mcr-1 (NADH-cytochrome b5 reductase 2), Neurospora crassa

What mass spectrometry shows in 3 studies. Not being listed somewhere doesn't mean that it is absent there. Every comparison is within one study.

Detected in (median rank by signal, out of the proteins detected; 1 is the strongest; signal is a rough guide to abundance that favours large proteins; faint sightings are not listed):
• conidia | rank 140 of 3600 (1 study)
• cultured cells | rank 250 of 3200 (2 studies, 250 to 260)
• mycelium | rank 280 of 3600 (1 study)